# Protein content of human left ventricle from mitral valve surgery patients (1 to 218 of 5025)

Left ventricular biopsies were collected from patients undergoing mitral valve replacement surgery and analysed by label-free mass spectrometry after high-pH peptide fractionation. These hearts come from people with valve disease, not from healthy donors.

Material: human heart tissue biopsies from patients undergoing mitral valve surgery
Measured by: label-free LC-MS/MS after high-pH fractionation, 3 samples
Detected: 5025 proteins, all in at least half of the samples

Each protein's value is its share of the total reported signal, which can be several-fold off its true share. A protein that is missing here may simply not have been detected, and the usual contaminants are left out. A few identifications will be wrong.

rank	symbol	accession	description	share (%)
1	MYH7	P12883	Myosin-7	3.4
2	ACTC1	P68032	Actin, alpha cardiac muscle 1	1.9
3	MB	P02144	Myoglobin	1.9
4	ATP5F1A	P25705	ATP synthase F(1) complex subunit alpha, mitochondrial	1.4
5	MYL2	P10916	Myosin regulatory light chain 2, ventricular/cardiac muscle isoform	1.3
6	MYL3	P08590	Myosin light chain 3	1.3
7	ATP5F1B	P06576	ATP synthase F(1) complex subunit beta, mitochondrial	1.2
8	CKM	P06732	Creatine kinase M-type	1.2
9	HBB	P68871	Hemoglobin subunit beta	1.2
10	ACO2	Q99798	Aconitate hydratase, mitochondrial	1.1
11	MYBPC3	Q14896	Myosin-binding protein C, cardiac-type	1.1
12	HBA1	P69905	Hemoglobin subunit alpha	1.1
13	GAPDH	P04406	Glyceraldehyde-3-phosphate dehydrogenase	0.99
14	CKMT2	P17540	Creatine kinase S-type, mitochondrial	0.94
15	FABP3	P05413	Fatty acid-binding protein, heart	0.75
16	IDH2	P48735	Isocitrate dehydrogenase [NADP], mitochondrial	0.72
17	ALDOA	ENSP00000378669	aldolase A, fructose-bisphosphate	0.7
18	MDH2	P40926	Malate dehydrogenase, mitochondrial	0.69
19	GOT2	P00505	Aspartate aminotransferase, mitochondrial	0.69
20	CRYAB	P02511	Alpha-crystallin B chain	0.67
21	TPM1	P09493	Tropomyosin alpha-1 chain	0.65
22	NNT	Q13423	NAD(P) transhydrogenase, mitochondrial	0.62
23	PGK1	P00558	Phosphoglycerate kinase 1	0.6
24	FLNC	Q14315	Filamin-C	0.6
25	LDHB	P07195	L-lactate dehydrogenase B chain	0.59
26	PKM	P14618	Pyruvate kinase PKM	0.58
27	MDH1	ENSP00000438144	malate dehydrogenase 1, NAD (soluble)	0.58
28	TF	P02787	Serotransferrin	0.57
29	MYOM2	P54296	Myomesin-2	0.56
30	HADHA	P40939	Trifunctional enzyme subunit alpha, mitochondrial	0.56
31	SLC25A4	P12235	ADP/ATP translocase 1	0.55
32	TTN	Q8WZ42	Titin	0.55
33	TNNT2	ENSP00000236918	troponin T type 2 (cardiac)	0.51
34	TPM3	ENSP00000357516	tropomyosin 3	0.49
35	GOT1	P17174	Aspartate aminotransferase, cytoplasmic	0.48
36	ACADVL	P49748	Very long-chain specific acyl-CoA dehydrogenase, mitochondrial	0.46
37	DLD	P09622	Dihydrolipoyl dehydrogenase, mitochondrial	0.45
38	TPI1	P60174	Triosephosphate isomerase	0.45
39	ACAT1	P24752	Acetyl-CoA acetyltransferase, mitochondrial	0.42
40	MYOM1	P52179	Myomesin-1	0.42
41	APOA1	P02647	Apolipoprotein A-I	0.41
42	UQCRC2	P22695	Cytochrome b-c1 complex subunit 2, mitochondrial	0.41
43	DES	P17661	Desmin	0.4
44	OGDH	Q02218	2-oxoglutarate dehydrogenase complex component E1	0.39
45	AHNAK	Q09666	Neuroblast differentiation-associated protein AHNAK	0.39
46	ATP2A2	P16615	Sarcoplasmic/endoplasmic reticulum calcium ATPase 2	0.38
47	TNNI3	P19429	Troponin I, cardiac muscle	0.37
48	LDB3	O75112	LIM domain-binding protein 3	0.37
49	CKB	P12277	Creatine kinase B-type	0.37
50	GPI	ENSP00000405573	glucose-6-phosphate isomerase	0.36
51	HADH	Q16836	Hydroxyacyl-coenzyme A dehydrogenase, mitochondrial	0.36
52	HSPA8	P11142	Heat shock cognate 71 kDa protein	0.34
53	ATP5PO	P48047	ATP synthase peripheral stalk subunit OSCP, mitochondrial	0.34
54	UQCRC1	P31930	Cytochrome b-c1 complex subunit 1, mitochondrial	0.33
55	PYGB	P11216	Glycogen phosphorylase, brain form	0.33
56	SERPINA1	P01009	Alpha-1-antitrypsin	0.33
57	ACADM	ENSP00000359871	acyl-CoA dehydrogenase, C-4 to C-12 straight chain	0.32
58	ENO3	P13929	Beta-enolase	0.32
59	DECR1	Q16698	2,4-dienoyl-CoA reductase [(3E)-enoyl-CoA-producing], mitochondrial	0.32
60	PFKM	P08237	ATP-dependent 6-phosphofructokinase, muscle type	0.32
61	HADHB	P55084	Trifunctional enzyme subunit beta, mitochondrial	0.32
62	CS	O75390	Citrate synthase, mitochondrial	0.31
63	PGAM2	P15259	Phosphoglycerate mutase 2	0.31
64	ALDOC	P09972	Fructose-bisphosphate aldolase C	0.3
65	VCL	P18206	Vinculin	0.3
66	ATP5PB	P24539	ATP synthase peripheral stalk subunit b, mitochondrial	0.29
67	NDUFS1	ENSP00000392709	NADH dehydrogenase (ubiquinone) Fe-S protein 1, 75kDa (NADH-coenzyme Q reductase)	0.29
68	ETFA	P13804	Electron transfer flavoprotein subunit alpha, mitochondrial	0.29
69	FH	P07954	Fumarate hydratase, mitochondrial	0.28
70	SDHA	P31040	Succinate dehydrogenase [ubiquinone] flavoprotein subunit, mitochondrial	0.28
71	HSPB1	P04792	Heat shock protein beta-1	0.28
72	ANXA6	P08133	Annexin A6	0.28
73	ACAA2	P42765	3-ketoacyl-CoA thiolase, mitochondrial	0.27
74	AK1	ENSP00000362271	adenylate kinase 1	0.27
75	TUFM	P49411	Elongation factor Tu, mitochondrial	0.27
76	CYCS	P99999	Cytochrome c	0.27
77	HSPA9	P38646	Stress-70 protein, mitochondrial	0.26
78	EEF1A2	Q05639	Elongation factor 1-alpha 2	0.26
79	TNNC1	P63316	Troponin C, slow skeletal and cardiac muscles	0.25
80	IMMT	Q16891	MICOS complex subunit MIC60	0.25
81	FHL1	Q13642	Four and a half LIM domains protein 1	0.25
82	CSRP3	P50461	Cysteine and glycine-rich protein 3	0.24
83	HSPA1A/HSPA1B	P0DMV8	Heat shock 70 kDa protein 1A	0.24
84	HSPD1	P10809	60 kDa heat shock protein, mitochondrial	0.24
85	FLNA	P21333	Filamin-A	0.23
86	HK1	ENSP00000402103	hexokinase 1	0.23
87	CTSD	P07339	Cathepsin D	0.22
88	VIM	P08670	Vimentin	0.22
89	VDAC1	P21796	Non-selective voltage-gated ion channel VDAC1	0.22
90	PLIN4	Q96Q06	Perilipin-4	0.22
91	TUBB4B	P68371	Tubulin beta-4B chain	0.22
92	PDHA1	ENSP00000369134	pyruvate dehydrogenase (lipoamide) alpha 1	0.22
93	ETFB	P38117	Electron transfer flavoprotein subunit beta	0.22
94	COX4I1	P13073	Cytochrome c oxidase subunit 4 isoform 1, mitochondrial	0.22
95	FHL2	Q14192	Four and a half LIM domains protein 2	0.21
96	ENO1	P06733	Alpha-enolase	0.21
97	ECH1	Q13011	Delta(3,5)-Delta(2,4)-dienoyl-CoA isomerase, mitochondrial	0.21
98	AIFM1	O95831	Apoptosis-inducing factor 1, mitochondrial	0.21
99	S100A1	P23297	Protein S100-A1	0.21
100	ALDH2	P05091	Aldehyde dehydrogenase, mitochondrial	0.21
101	PDHB	P11177	Pyruvate dehydrogenase E1 component subunit beta, mitochondrial	0.2
102	ATP5F1C	P36542	ATP synthase F(1) complex subunit gamma, mitochondrial	0.2
103	ECHS1	P30084	Enoyl-CoA hydratase, mitochondrial	0.2
104	ATP5PD	O75947	ATP synthase peripheral stalk subunit d, mitochondrial	0.2
105	GATD3	P0DPI2	Glutamine amidotransferase-like class 1 domain-containing protein 3, mitochondrial	0.2
106	COX5A	P20674	Cytochrome c oxidase subunit 5A, mitochondrial	0.2
107	SUCLA2	ENSP00000367923	succinate-CoA ligase, ADP-forming, beta subunit	0.19
108	PDLIM5	Q96HC4	PDZ and LIM domain protein 5	0.19
109	C3	P01024	Complement C3	0.19
110	PEBP1	P30086	Phosphatidylethanolamine-binding protein 1	0.19
111	HSP90AA1	P07900	Heat shock protein HSP 90-alpha	0.19
112	FBN1	P35555	Fibrillin-1	0.18
113	DLST	P36957	Dihydrolipoyllysine-residue succinyltransferase component of 2-oxoglutarate dehydrogenase complex, mitochondrial	0.18
114	COX5B	P10606	Cytochrome c oxidase subunit 5B, mitochondrial	0.18
115	PRDX2	P32119	Peroxiredoxin-2	0.18
116	LMNA	P02545	Prelamin-A/C	0.18
117	PPIA	P62937	Peptidyl-prolyl cis-trans isomerase A	0.18
118	DLAT	P10515	Dihydrolipoyllysine-residue acetyltransferase component of pyruvate dehydrogenase complex, mitochondrial	0.17
119	COL6A3	P12111	Collagen alpha-3(VI) chain	0.17
120	HSPA5	P11021	Endoplasmic reticulum chaperone BiP	0.17
121	CASQ2	O14958	Calsequestrin-2	0.17
122	TUBA1B	P68363	Tubulin alpha-1B chain	0.17
123	PARK7	Q99497	Parkinson disease protein 7	0.17
124	OXCT1	P55809	Succinyl-CoA:3-ketoacid coenzyme A transferase 1, mitochondrial	0.17
125	NDUFV1	P49821	NADH dehydrogenase [ubiquinone] flavoprotein 1, mitochondrial	0.16
126	ACSL1	P33121	Long-chain-fatty-acid--CoA ligase 1	0.16
127	ANXA2	P07355	Annexin A2	0.16
128	PRDX6	P30041	Peroxiredoxin-6	0.16
129	MYH1	P12882	Myosin-1	0.16
130	GSN	P06396	Gelsolin	0.16
131	VCP	P55072	Transitional endoplasmic reticulum ATPase	0.16
132	SPTAN1	Q13813	Spectrin alpha chain, non-erythrocytic 1	0.16
133	SUCLG2	Q96I99	Succinate--CoA ligase [GDP-forming] subunit beta, mitochondrial	0.15
134	SUCLG1	P53597	Succinate--CoA ligase [ADP/GDP-forming] subunit alpha, mitochondrial	0.15
135	ETFDH	Q16134	Electron transfer flavoprotein-ubiquinone oxidoreductase, mitochondrial	0.15
136	SDHB	P21912	Succinate dehydrogenase [ubiquinone] iron-sulfur subunit, mitochondrial	0.15
137	MAOB	P27338	Amine oxidase [flavin-containing] B	0.15
138	EEF2	P13639	Elongation factor 2	0.14
139	SOD1	P00441	Superoxide dismutase [Cu-Zn]	0.14
140	PGM1	P36871	Phosphoglucomutase-1	0.14
141	NEBL	O76041	Nebulette	0.14
142	HSDL2	Q6YN16	Hydroxysteroid dehydrogenase-like protein 2	0.14
143	MSN	P26038	Moesin	0.14
144	PRDX3	P30048	Thioredoxin-dependent peroxide reductase, mitochondrial	0.14
145	TLN1	Q9Y490	Talin-1	0.14
146	PRDX5	P30044	Peroxiredoxin-5, mitochondrial	0.14
147	UQCRFS1	P47985	Cytochrome b-c1 complex subunit Rieske, mitochondrial	0.14
148	HSPB6	ENSP00000468057	heat shock protein, alpha-crystallin-related, B6	0.14
149	DMD	P11532	Dystrophin	0.13
150	COX6C	P09669	Cytochrome c oxidase subunit 6C	0.13
151	ATP5MG	O75964	ATP synthase F(0) complex subunit g, mitochondrial	0.12
152	HSPE1	P61604	10 kDa heat shock protein, mitochondrial	0.12
153	SLC25A3	Q00325	Solute carrier family 25 member 3	0.12
154	LDHA	ENSP00000445175	lactate dehydrogenase A	0.12
155	TGM2	P21980	Protein-glutamine gamma-glutamyltransferase 2	0.12
156	COX6B1	ENSP00000246554	cytochrome c oxidase subunit VIb polypeptide 1 (ubiquitous)	0.12
157	YWHAE	P62258	14-3-3 protein epsilon	0.12
158	CYC1	P08574	Cytochrome c1, heme protein, mitochondrial	0.12
159	LRPPRC	P42704	Leucine-rich PPR motif-containing protein, mitochondrial	0.12
160	CRYM	Q14894	Ketimine reductase mu-crystallin	0.11
161	AKR1B1	P15121	Aldo-keto reductase family 1 member B1	0.11
162	PRDX1	Q06830	Peroxiredoxin-1	0.11
163	UGP2	Q16851	UTP--glucose-1-phosphate uridylyltransferase	0.11
164	ATP5IF1	Q9UII2	ATPase inhibitor, mitochondrial	0.11
165	VDAC2	P45880	Non-selective voltage-gated ion channel VDAC2	0.11
166	PHB2	Q99623	Prohibitin-2	0.11
167	SRL	Q86TD4	Sarcalumenin	0.11
168	ANXA5	P08758	Annexin A5	0.11
169	ATP5PF	P18859	ATP synthase peripheral stalk subunit F6, mitochondrial	0.11
170	HP	P00738	Haptoglobin	0.11
171	TPM2	P07951	Tropomyosin beta chain	0.11
172	HSP90AB1	P08238	Heat shock protein HSP 90-beta	0.1
173	CFL1	P23528	Cofilin-1	0.1
174	CRIP2	P52943	Cysteine-rich protein 2	0.1
175	OPA1	O60313	Dynamin-like GTPase OPA1, mitochondrial	0.1
176	IDH3A	P50213	Isocitrate dehydrogenase [NAD] subunit alpha, mitochondrial	0.1
177	GPD1L	Q8N335	Glycerol-3-phosphate dehydrogenase 1-like protein	0.1
178	DGLUCY	Q7Z3D6	D-glutamate cyclase, mitochondrial	0.1
179	ACOT2	P49753	Acyl-coenzyme A thioesterase 2, mitochondrial	0.1
180	PHB1	P35232	Prohibitin 1	0.1
181	NDUFS3	O75489	NADH dehydrogenase [ubiquinone] iron-sulfur protein 3, mitochondrial	0.1
182	SMYD1	Q8NB12	Histone-lysine N-methyltransferase SMYD1	0.097
183	DBI	P07108	Acyl-CoA-binding protein	0.097
184	MYH11	P35749	Myosin-11	0.096
185	CYB5R1	Q9UHQ9	NADH-cytochrome b5 reductase 1	0.095
186	CRYZ	Q08257	Quinone oxidoreductase	0.095
187	YWHAZ	P63104	14-3-3 protein zeta/delta	0.095
188	ATP1A3	P13637	Sodium/potassium-transporting ATPase subunit alpha-3	0.095
189	H4C1	P62805	Histone H4	0.095
190	RYR2	Q92736	Ryanodine receptor 2	0.094
191	UQCRB	P14927	Cytochrome b-c1 complex subunit 7	0.093
192	LGALS1	P09382	Galectin-1	0.091
193	A2M	P01023	Alpha-2-macroglobulin	0.091
194	ALDH4A1	P30038	Delta-1-pyrroline-5-carboxylate dehydrogenase, mitochondrial	0.09
195	H1-2	P16403	Histone H1.2	0.09
196	APOA2	P02652	Apolipoprotein A-II	0.09
197	WDR1	O75083	WD repeat-containing protein 1	0.089
198	TAGLN	Q01995	Transgelin	0.089
199	PYGM	P11217	Glycogen phosphorylase, muscle form	0.089
200	HRC	P23327	Sarcoplasmic reticulum histidine-rich calcium-binding protein	0.089
201	AK3	Q9UIJ7	GTP:AMP phosphotransferase AK3, mitochondrial	0.088
202	CISD1	Q9NZ45	CDGSH iron-sulfur domain-containing protein 1	0.088
203	YWHAG	P61981	14-3-3 protein gamma	0.088
204	GC	P02774	Vitamin D-binding protein	0.087
205	CAVIN1	Q6NZI2	Caveolae-associated protein 1	0.087
206	AFG3L2	Q9Y4W6	Mitochondrial inner membrane m-AAA protease component AFG3L2	0.086
207	ACTN2	P35609	Alpha-actinin-2	0.085
208	HSPB7	Q9UBY9	Heat shock protein beta-7	0.085
209	DPYSL2	Q16555	Dihydropyrimidinase-related protein 2	0.085
210	PSAP	P07602	Prosaposin	0.084
211	ACO1	P21399	Cytoplasmic aconitate hydratase	0.084
212	ATP5F1E	P56381	ATP synthase F(1) complex subunit epsilon, mitochondrial	0.083
213	NIPSNAP2	O75323	Protein NipSnap homolog 2	0.082
214	P4HB	P07237	Protein disulfide-isomerase	0.08
215	SPTBN1	Q01082	Spectrin beta chain, non-erythrocytic 1	0.08
216	GSTO1	P78417	Glutathione S-transferase omega-1	0.08
217	PFKP	Q01813	ATP-dependent 6-phosphofructokinase, platelet type	0.079
218	ADH5	P11766	Alcohol dehydrogenase class-3	0.079

Beta-myosin heavy chain, the ventricular myosin light chains MYL2 and MYL3, cardiac troponins and myoglobin rank high, consistent with ventricular muscle, together with abundant mitochondrial and glycolytic enzymes. Haemoglobin, transferrin and apolipoprotein A-I come from blood in the tissue.